**Sh3pxd2a – SH3 and PX domains 2A in Rattus norvegicus**

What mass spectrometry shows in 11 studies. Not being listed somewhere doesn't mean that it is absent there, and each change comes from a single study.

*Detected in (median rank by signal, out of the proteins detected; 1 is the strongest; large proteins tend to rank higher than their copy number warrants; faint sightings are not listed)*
- cerebellar white matter | rank 120 of 4900 (1 study)
- cerebellum molecular layer | rank 140 of 5100 (1 study)
- cardiomyocytes | rank 1800 of 5500 (1 study)
- bone marrow mesenchymal stromal cells | rank 3400 of 7300 (1 study)
- frontal cortex | rank 3700 of 6700 (1 study)
- neurointermediate lobe of pituitary | rank 4000 of 7800 (1 study)
- primitive heart tube | rank 4000 of 7100 (1 study)
- INS-1E cells | rank 5000 of 10000 (1 study)
- hippocampus | rank 4600 of 8500 (2 studies, 4100 to 5200)

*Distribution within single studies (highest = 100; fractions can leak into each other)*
- fractions of INS-1E cells: cytoplasm 100, whole 43, membranes 14, nucleus 8

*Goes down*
- rat INS-1E insulinoma cells; thapsigargin 200 nM (24 h) vs untreated: 1.5× (n=2)

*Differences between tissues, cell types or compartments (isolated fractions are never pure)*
- Rattus norvegicus INS-1E cells; cytoplasm vs total lysate: 1.8× higher (n=3)
- Rattus norvegicus INS-1E cells; membrane fraction vs total lysate: 3.7× lower (n=3)
- Rattus norvegicus INS-1E cells; nucleus vs total lysate: 5.5× lower (n=3)

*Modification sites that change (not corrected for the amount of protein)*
- S354 phosphorylation (D3ZMW5): differentiated rat L6 myotubes; thapsigargin vs untreated: 1.8× lower (n=4)
- S368 phosphorylation (D3ZMW5): differentiated rat L6 myotubes; DNP vs untreated: 3.7× higher (n=4)
- S368 phosphorylation (D3ZMW5): differentiated rat L6 myotubes; aripiprazole vs untreated: 10× higher (n=4)
- S368 phosphorylation (D3ZMW5): differentiated rat L6 myotubes; AICAR and A-769662 vs untreated: 15× higher (n=3)
- S369 phosphorylation (D3ZMW5): differentiated rat L6 myotubes; hyperosmotic stress vs untreated: 1.5× lower (n=3)
- S670 phosphorylation (D3ZMW5): differentiated rat L6 myotubes; DNP vs untreated: 5.3× higher (n=4)
- S670 phosphorylation (D3ZMW5): differentiated rat L6 myotubes; aripiprazole vs untreated: 3.9× higher (n=4)
- S670 phosphorylation (D3ZMW5): differentiated rat L6 myotubes; hyperosmotic stress vs untreated: 2.9× higher (n=3)
- S942 phosphorylation (D3ZMW5): differentiated rat L6 myotubes; DNP vs untreated: 1.9× higher (n=4)
- S978 phosphorylation (D3ZMW5): differentiated rat L6 myotubes; aripiprazole vs untreated: 5.2× lower (n=4)